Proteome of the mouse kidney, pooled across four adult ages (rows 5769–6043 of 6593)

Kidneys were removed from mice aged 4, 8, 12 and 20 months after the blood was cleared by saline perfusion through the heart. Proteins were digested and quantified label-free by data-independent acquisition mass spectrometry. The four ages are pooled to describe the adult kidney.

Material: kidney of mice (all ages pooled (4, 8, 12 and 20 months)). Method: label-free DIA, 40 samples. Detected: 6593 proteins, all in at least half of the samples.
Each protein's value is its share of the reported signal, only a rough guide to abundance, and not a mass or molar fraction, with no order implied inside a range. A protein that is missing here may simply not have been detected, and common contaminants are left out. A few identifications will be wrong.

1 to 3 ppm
  Aaas (Aladin)
  Abca13 (ATP-binding cassette sub-family A member 13)
  Abca2 (ATP-binding cassette sub-family A member 2)
  Abcc10 (ATP-binding cassette sub-family C member 10)
  Adcy9 (Adenylate cyclase type 9)
  Adnp (Activity-dependent neuroprotector homeobox protein)
  Aif1 (Allograft inflammatory factor 1)
  Akr1c12 (Aldo-keto reductase a)
  Alg1 (Chitobiosyldiphosphodolichol beta-mannosyltransferase)
  Alg12 (Dol-P-Man:Man(7)GlcNAc(2)-PP-Dol alpha-1,6-mannosyltransferase)
  Alkbh7 (Alpha-ketoglutarate-dependent dioxygenase alkB homolog 7, mitochondrial)
  Anapc5 (Anaphase-promoting complex subunit 5)
  Ankle2 (Ankyrin repeat and LEM domain-containing protein 2)
  Ap5b1 (AP-5 complex subunit beta-1)
  Ap5z1 (AP-5 complex subunit zeta-1)
  Apaf1 (Apoptotic protease-activating factor 1)
  Aph1a (Gamma-secretase subunit APH-1A)
  Arap1 (Arf-GAP with Rho-GAP domain, ANK repeat and PH domain-containing protein 1)
  Arhgap12 (Rho GTPase-activating protein 12)
  Arhgap22 (Rho GTPase-activating protein 22)
  Arhgap29 (Rho GTPase-activating protein 29)
  Arhgap42 (Rho GTPase-activating protein 42)
  Arhgef10l (Rho guanine nucleotide exchange factor 10-like protein)
  Arid1b (AT-rich interactive domain-containing protein 1B)
  Art4 (Ecto-ADP-ribosyltransferase 4)
  Asap2 (Arf-GAP with SH3 domain, ANK repeat and PH domain-containing protein 2)
  Ascc3 (Activating signal cointegrator 1 complex subunit 3)
  Atg16l1 (Autophagy-related protein 16-1)
  Atp9b (Probable phospholipid-transporting ATPase IIB)
  Baat (Bile acid-CoA:amino acid N-acyltransferase)
  Bbs1 (BBSome complex member BBS1)
  Bin2 (Bridging integrator 2)
  Bloc1s6 (Biogenesis of lysosome-related organelles complex 1 subunit 6)
  Bnip2 (BCL2/adenovirus E1B 19 kDa protein-interacting protein 2)
  Bspry (B box and SPRY domain-containing protein)
  C7 (Complement component C7)
  Cactin (Splicing factor Cactin)
  Capn5 (Calpain-5)
  Casp7 (Caspase-7)
  Ccdc146 (Coiled-coil domain-containing protein 146)
  Cd14 (Monocyte differentiation antigen CD14)
  Cd93 (Complement component C1q receptor)
  Cdc37l1 (Hsp90 co-chaperone Cdc37-like 1)
  Cdc42bpa (Serine/threonine-protein kinase MRCK alpha)
  Cdh13 (Cadherin-13)
  Celf2 (CUGBP Elav-like family member 2)
  Cenpe (Centromere-associated protein E)
  Cep192 (Centrosomal protein 192)
  Chchd10 (Coiled-coil-helix-coiled-coil-helix domain-containing 10)
  Clp1 (Polyribonucleotide 5'-hydroxyl-kinase Clp1)
  Cnih1 (Protein cornichon homolog 1)
  Cnot2 (CCR4-NOT transcription complex subunit 2)
  Cntn3 (Contactin-3)
  Copz2 (Coatomer subunit zeta-2)
  Cpb2 (Carboxypeptidase B2)
  Crtap (Cartilage-associated protein)
  Csnk1g1 (Casein kinase I isoform gamma-1)
  Ctdspl (CTD small phosphatase-like protein)
  Ctu2 (Cytoplasmic tRNA 2-thiolation protein 2)
  Cwf19l2 (CWF19-like protein 2)
  Cyp2c23 (Cytochrome P450 2C44)
  Dapk2 (Death-associated protein kinase 2)
  Dcp1a (mRNA-decapping enzyme 1A)
  Dcun1d3 (DCN1-like protein 3)
  Ddx56 (Probable ATP-dependent RNA helicase DDX56)
  Def8 (Differentially expressed in FDCP 8)
  Dgkd (Diacylglycerol kinase delta)
  Dido1 (Death-inducer obliterator 1)
  Dnajc21 (DnaJ homolog subfamily C member 21)
  Dnajc9 (DnaJ homolog subfamily C member 9)
  Dock11 (Dedicator of cytokinesis protein 11)
  Dph1 (2-(3-amino-3-carboxypropyl)histidine synthase subunit 1)
  Dph2 (2-(3-amino-3-carboxypropyl)histidine synthase subunit 2)
  Dph5 (Diphthine methyl ester synthase)
  Dsg3 (Desmoglein-3)
  Eef1akmt2 (EEF1A lysine methyltransferase 2)
  Eif4e3 (Eukaryotic translation initiation factor 4E type 3)
  Elp4 (Elongator complex protein 4)
  Esrp1 (Epithelial splicing regulatory protein 1)
  Etnppl (Ethanolamine-phosphate phospho-lyase)
  Exd2 (Exonuclease 3'-5' domain-containing protein 2)
  Ezh1 (Histone-lysine N-methyltransferase EZH1)
  Fam76b (Protein FAM76B)
  Fam8a1 (Family with sequence similarity 8, member A1)
  Fbxo2 (F-box only protein 2)
  Fbxo30 (F-box only protein 30)
  Fbxo38 (F-box only protein 38)
  Fndc3b (Fibronectin type III domain-containing protein 3B)
  Fpgs (Folylpolyglutamate synthase, mitochondrial)
  Fut11 (GDP-fucose protein O-fucosyltransferase 4)
  Gdap2 (Ganglioside-induced differentiation-associated protein 2)
  Gjb2 (Gap junction beta-2 protein)
  Glmn (Glomulin)
  Golph3l (Golgi phosphoprotein 3-like)
  Gpat4 (Glycerol-3-phosphate acyltransferase 4)
  Gpx8 (Probable glutathione peroxidase 8)
  Gtdc1 (tRNA-queuosine alpha-mannosyltransferase)
  Gtf2h4 (General transcription factor IIH subunit 4)
  Gys2 (Glycogen [starch] synthase, liver)
  H2-DMb1 (Class II histocompatibility antigen, M beta 1 chain)
  H2-T23 (H-2 class I histocompatibility antigen, D-37 alpha chain)
  Hlcs (Biotin--protein ligase)
  Hmgcr (3-hydroxy-3-methylglutaryl-coenzyme A reductase)
  Hycc1 (Hyccin)
  Ifit2 (Interferon-induced protein with tetratricopeptide repeats 2)
  Igfbp2 (Insulin-like growth factor-binding protein 2)
  Ighv3-6 (Ig heavy chain V region 3-6)
  Ighv7-3 (Immunoglobulin heavy variable 7-3)
  Igkv12-46 (Immunoglobulin kappa variable 12-46)
  Igkv4-63 (Immunoglobulin kappa variable 4-63)
  Igkv6-23 (Immunoglobulin kappa variable 6-23)
  Impdh1 (Inosine-5'-monophosphate dehydrogenase 1)
  Inpp4a (Inositol polyphosphate-4-phosphatase type I A)
  Inpp5j (Phosphatidylinositol 4,5-bisphosphate 5-phosphatase A)
  Inpp5k (Inositol polyphosphate 5-phosphatase K)
  Ints2 (Integrator complex subunit 2)
  Ints5 (Integrator complex subunit 5)
  Ints9 (Integrator complex subunit 9)
  Ipo8 (Importin-8)
  Kalrn (Kalirin)
  Katnb1 (Katanin p80 WD40 repeat-containing subunit B1)
  Kdm3b (Lysine-specific demethylase 3B)
  Kiaa0319l (Dyslexia-associated protein KIAA0319-like protein)
  Kif3b (Kinesin-like protein KIF3B)
  Kifc3 (Kinesin-like protein KIFC3)
  Klhdc4 (Kelch domain-containing protein 4)
  Klhl22 (Kelch-like protein 22)
  Kpna1 (Importin subunit alpha-5)
  Krit1 (Krev interaction trapped protein 1)
  Lpcat1 (Lysophosphatidylcholine acyltransferase 1)
  Lrch4 (Leucine-rich repeat and calponin homology domain-containing protein 4)
  Maged1 (Melanoma-associated antigen D1)
  Man1b1 (Endoplasmic reticulum mannosyl-oligosaccharide 1,2-alpha-mannosidase)
  Map2k5 (Dual specificity mitogen-activated protein kinase kinase 5)
  Map3k15 (Mitogen-activated protein kinase kinase kinase 15)
  Mcf2l (Guanine nucleotide exchange factor DBS)
  Med23 (Mediator of RNA polymerase II transcription subunit 23)
  Mettl13 (eEF1A lysine and N-terminal methyltransferase)
  Mettl2 (tRNA N(3)-cytidine methyltransferase METTL2)
  Mfsd3 (Major facilitator superfamily domain-containing protein 3)
  Mgme1 (Mitochondrial genome maintenance exonuclease 1)
  Mical1 ([F-actin]-monooxygenase MICAL1)
  Micall1 (MICAL-like protein 1)
  Mmtag2 (Multiple myeloma tumor-associated protein 2 homolog)
  Mrpl52 (Large ribosomal subunit protein mL52)
  Mthfd1l (Monofunctional C1-tetrahydrofolate synthase, mitochondrial)
  Mturn (Maturin)
  Myo10 (Unconventional myosin-X)
  Mzb1 (Marginal zone B- and B1-cell-specific protein)
  Nat10 (RNA cytidine acetyltransferase)
  Nbea (Neurobeachin)
  Nbeal1 (Neurobeachin-like 1)
  Ncapg2 (Condensin-2 complex subunit G2)
  Ndc1 (Nucleoporin NDC1)
  Necap1 (Adaptin ear-binding coat-associated protein 1)
  Nelfe (Negative elongation factor E)
  Nf1 (Neurofibromin)
  Nhs (NHS actin-remodeling regulator)
  Nipbl (Nipped-B-like protein)
  Nol9 (Polynucleotide 5'-hydroxyl-kinase NOL9)
  Nop16 (Nucleolar protein 16)
  Nop9 (Nucleolar protein 9)
  Nosip (Nitric oxide synthase-interacting protein)
  Nprl3 (GATOR1 complex protein NPRL3)
  Nrbp2 (Nuclear receptor-binding protein 2)
  Nt5dc2 (5'-nucleotidase domain-containing 2)
  Nufip2 (FMR1-interacting protein NUFIP2)
  Nus1 (Dehydrodolichyl diphosphate synthase complex subunit Nus1)
  Otud7b (OTU domain-containing protein 7B)
  Pacs2 (Phosphofurin acidic cluster sorting protein 2)
  Pbx3 (Pre-B-cell leukemia transcription factor 3)
  Pcbp4 (Poly(rC)-binding protein 4)
  Phc2 (Polyhomeotic-like protein 2)
  Phf14 (PHD finger protein 14)
  Pi4kb (Phosphatidylinositol 4-kinase beta)
  Plod1 (Procollagen-lysine,2-oxoglutarate 5-dioxygenase 1)
  Plxna1 (Plexin-A1)
  Plxnd1 (Plexin-D1)
  Pofut2 (GDP-fucose protein O-fucosyltransferase 2)
  Pold1 (DNA polymerase delta catalytic subunit)
  Polr3f (DNA-directed RNA polymerase III subunit RPC6)
  Polrmt (DNA-directed RNA polymerase, mitochondrial)
  Ppil2 (RING-type E3 ubiquitin-protein ligase PPIL2)
  Ppil4 (Peptidyl-prolyl cis-trans isomerase-like 4)
  Ppip5k2 (Inositol hexakisphosphate and diphosphoinositol-pentakisphosphate kinase 2)
  Ppp1r14b (Protein phosphatase 1 regulatory subunit 14B)
  Psen1 (Presenilin-1)
  Ptpn3 (Tyrosine-protein phosphatase non-receptor type 3)
  Ptpro (Receptor-type tyrosine-protein phosphatase O)
  Ptprs (Receptor-type tyrosine-protein phosphatase S)
  Qsox2 (Sulfhydryl oxidase 2)
  Qtrt1 (Queuine tRNA-ribosyltransferase catalytic subunit 1)
  Rab28 (Ras-related protein Rab-28)
  Rab38 (Ras-related protein Rab-38)
  Rab3d (Ras-related protein Rab-3D)
  Rab43 (Ras-related protein Rab-43)
  Ranbp10 (Ran-binding protein 10)
  Rarres2 (Retinoic acid receptor responder protein 2)
  Rbbp6 (E3 ubiquitin-protein ligase RBBP6)
  Rbm28 (RNA-binding protein 28)
  Rhpn1 (Rhophilin-1)
  Rit1 (GTP-binding protein Rit1)
  Rnaseh2c (Ribonuclease H2 subunit C)
  Rnf126 (E3 ubiquitin-protein ligase RNF126)
  Rnf25 (E3 ubiquitin-protein ligase RNF25)
  Rnf31 (E3 ubiquitin-protein ligase RNF31)
  Rragd (Ras-related GTP-binding protein D)
  Rrp1 (Ribosomal RNA processing protein 1 homolog A)
  Rufy2 (RUN and FYVE domain-containing protein 2)
  Saal1 (Protein SAAL1)
  Scarf2 (Scavenger receptor class F member 2)
  Serpina10 (Protein Z-dependent protease inhibitor)
  Setd1a (Histone-lysine N-methyltransferase SETD1A)
  Sh3bp1 (SH3 domain-binding protein 1)
  Slc36a1 (Proton-coupled amino acid transporter 1)
  Slc38a3 (Sodium-coupled neutral amino acid transporter 3)
  Smad3 (Mothers against decapentaplegic homolog 3)
  Smarcd1 (SWI/SNF-related matrix-associated actin-dependent regulator of chromatin subfamily D member 1)
  Smg7 (Nonsense-mediated mRNA decay factor SMG7)
  Smndc1 (Survival of motor neuron-related-splicing factor 30)
  Smoc2 (SPARC-related modular calcium-binding protein 2)
  Snrnp27 (U4/U6.U5 small nuclear ribonucleoprotein 27 kDa protein)
  Snx21 (Sorting nexin-21)
  Soat1 (Sterol O-acyltransferase 1)
  Sos1 (Son of sevenless homolog 1)
  Sp3 (Transcription factor Sp3)
  Spa17 (Sperm surface protein Sp17)
  Sparc (SPARC)
  Spg11 (Spatacsin)
  Spin1 (Spindlin-1)
  Spn (Leukosialin)
  Sppl2a (Signal peptide peptidase-like 2A)
  Srbd1 (S1 RNA-binding domain-containing protein 1)
  Stat2 (Signal transducer and activator of transcription 2)
  Steep1 (STING ER exit protein)
  Stk10 (Serine/threonine-protein kinase 10)
  Stk38l (Serine/threonine-protein kinase 38-like)
  Surf6 (Surfeit locus protein 6)
  Taf15 (TATA-box-binding protein-associated factor 15)
  Tbc1d24 (TBC1 domain family member 24)
  Tdrkh (Tudor and KH domain-containing protein)
  Tdrp (Testis development-related protein)
  Thoc7 (THO complex subunit 7 homolog)
  Tmem53 (Transmembrane protein 53)
  Trim21 (E3 ubiquitin-protein ligase TRIM21)
  Trim33 (E3 ubiquitin-protein ligase TRIM33)
  Trir (Telomerase RNA component interacting RNase)
  Trmt1l (tRNA (guanine(27)-N(2))-dimethyltransferase)
  Trmt5 (tRNA (guanine(37)-N(1))-methyltransferase)
  Trmt6 (tRNA (adenine(58)-N(1))-methyltransferase non-catalytic subunit TRM6)
  Trrap (Transformation/transcription domain-associated protein)
  Ttc21b (Tetratricopeptide repeat protein 21B)
  Tubgcp3 (Gamma-tubulin complex component 3)
  Tvp23b (Golgi apparatus membrane protein TVP23 homolog B)
  Tyms (Thymidylate synthase)
  Uba7 (Ubiquitin-like modifier-activating enzyme 7)
  Ulk3 (Serine/threonine-protein kinase ULK3)
  Unc93b1 (Protein unc-93 homolog B1)
  Upk2 (Uroplakin-2)
  Urgcp (Up-regulator of cell proliferation)
  Usp34 (Ubiquitin carboxyl-terminal hydrolase 34)
  Utp4 (U3 small nucleolar RNA-associated protein 4 homolog)
  Vcan (Versican core protein)
  Wdr36 (WD repeat domain 36)
  Wdtc1 (WD and tetratricopeptide repeats protein 1)
  Wwp2 (NEDD4-like E3 ubiquitin-protein ligase WWP2)
  Xrn1 (5'-3' exoribonuclease 1)
  Ybx2 (Y-box-binding protein 2)
  Zer1 (Protein zer-1 homolog)
  Zfp2 (Zinc finger protein ZFP2)
  Zmynd8 (Zinc finger, MYND-type-containing 8)
  Znf318 (Zinc finger protein 318)
  Znf583 (Zinc finger protein 583)
  Znf800 (Zinc finger protein 800)
  Znrd2 (Protein ZNRD2)